== Psmd8, 26S proteasome non-ATPase regulatory subunit 8 in Rattus norvegicus ==

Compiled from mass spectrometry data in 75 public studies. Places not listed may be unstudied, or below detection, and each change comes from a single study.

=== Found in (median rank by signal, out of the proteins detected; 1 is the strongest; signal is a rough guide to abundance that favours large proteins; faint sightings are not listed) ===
spermatocytes  no. 210 of 4300 (1 study)
spermatids  no. 220 of 4200 (1 study)
Sertoli cells  no. 290 of 4400 (1 study)
submandibular gland  no. 350 of 4700 (1 study)
RCS cells  no. 370 of 3400 (1 study)
oligodendrocyte precursor cells  no. 490 of 3400 (1 study)
NR8383 cells  no. 670 of 6000 (1 study)
R28 cells  no. 600 of 4200 (1 study)
PC12 cells  no. 560 of 3700 (2 studies, 390 to 740)
testis  no. 640 of 4400 (2 studies, 590 to 680)
INS-1E cells  no. 820 of 6300 (2 studies)
cultured neuronal cells  no. 830 of 6300 (1 study)
left atrium  no. 980 of 5600 (1 study)
ovary  no. 680 of 2400 (1 study)
astrocytes  no. 850 of 3700 (1 study)
right atrium  no. 1100 of 5700 (1 study)
cerebrospinal fluid  no. 460 of 990 (1 study)
cortical neurons  no. 1100 of 4700 (1 study)
kidney  no. 1200 of 6200 (4 studies, 1100 to 1600)
prostate  no. 980 of 3900 (1 study)
neurointermediate lobe of pituitary  no. 1400 of 7400 (2 studies)
bone marrow mesenchymal stromal cells  no. 1400 of 7300 (1 study)
skeletal muscle  no. 970 of 3400 (1 study)
kidney tubules  no. 1300 of 5900 (1 study)
cardiac fibroblasts  no. 920 of 2800 (1 study)
right ventricle  no. 1300 of 5300 (1 study)
cerebral cortex  no. 1100 of 3900 (1 study)
heart  no. 1200 of 4500 (6 studies, 540 to 1500)
primary hepatocytes  no. 870 of 2200 (1 study)
cardiomyocytes  no. 1200 of 4000 (3 studies, 850 to 1400)
primitive heart tube  no. 1600 of 7100 (1 study)
thymus  no. 1200 of 3800 (1 study)
atrial cardiomyocytes  no. 1300 of 4400 (1 study)
heart primordium  no. 1700 of 7200 (1 study)
left ventricle  no. 1500 of 5400 (1 study)
nucleus accumbens  no. 1700 of 5900 (2 studies, 1300 to 2100)
hippocampus  no. 1500 of 4600 (8 studies, middle half 1300 to 2000)
medial amygdala  no. 1500 of 4500 (1 study)
liver  no. 1400 of 3600 (8 studies, middle half 1200 to 1600)
brain  no. 1400 of 3000 (4 studies, 1100 to 1500)
heart left ventricle  no. 1500 of 3400 (3 studies, 1200 to 1900)
neocortex  no. 1500 of 3300 (1 study)
frontal cortex  no. 2100 of 5800 (2 studies, 2000 to 2200)
cardiomyocyte-neuron co-culture  no. 1400 of 2500 (1 study)
cerebellum molecular layer  no. 2000 of 5100 (1 study)
glomerulus  no. 2300 of 6200 (1 study)
medial prefrontal cortex  no. 2100 of 4500 (1 study)
cochlea  no. 1400 of 2000 (1 study)
lung  no. 2700 of 7600 (2 studies, 1000 to 4400)
cerebellar white matter  no. 2300 of 4900 (1 study)
trigeminal ganglion  no. 2300 of 4800 (1 study)
spinal cord  no. 3400 of 6700 (2 studies, 2500 to 4300)
INS-1 cells  no. 3000 of 5000 (1 study)

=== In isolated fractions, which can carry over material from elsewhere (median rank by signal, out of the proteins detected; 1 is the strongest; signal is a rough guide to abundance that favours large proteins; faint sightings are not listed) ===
brain, synaptic vesicles  no. 230 of 3200 (1 study)
INS-1E cells, cytoplasm  no. 460 of 6800 (1 study)
liver, microsomes  no. 830 of 5400 (1 study)
INS-1E cells, membranes  no. 1900 of 9300 (1 study)

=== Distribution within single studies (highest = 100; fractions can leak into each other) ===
fractions of INS-1E cells: cytoplasm 100, whole 37, membranes 13, nucleus 7

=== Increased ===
3 days of differentiation vs undifferentiated myoblasts, in membrane-enriched fraction of rat L6 myoblast cell line differentiated into myotubes: 1.5-fold (n=3)
7-day myotubes vs undifferentiated myoblasts, in membrane-enriched fraction of rat L6 myoblast cell line differentiated into myotubes: 1.6-fold (n=3)

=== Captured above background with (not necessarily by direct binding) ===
PDE3A1-mCherry pull-down vs mCherry alone, in RFP-Trap pull-downs from neonatal rat ventricular myocytes: quantified only in PDE3A1 bait (n=3)

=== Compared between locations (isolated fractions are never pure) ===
synaptic vesicle fraction vs synaptosome fraction, in Rattus norvegicus brain: 3.1-fold higher (n=3)
defect callus with scaffold vs contralateral bone, diabetic rats, 21 days, in femoral bone tissue of rats: 1.6-fold lower (n=4)
cytoplasm vs total lysate, in Rattus norvegicus INS-1E cells: 2-fold higher (n=3)
membrane fraction vs total lysate, in Rattus norvegicus INS-1E cells: 3.3-fold lower (n=3)
nucleus vs total lysate, in Rattus norvegicus INS-1E cells: 6-fold lower (n=3)
left atrium vs left ventricle, in heart tissue of rats: 1.6-fold higher (n=3)
testis vs kidney, in Rattus norvegicus: 1.5-fold higher (n=4)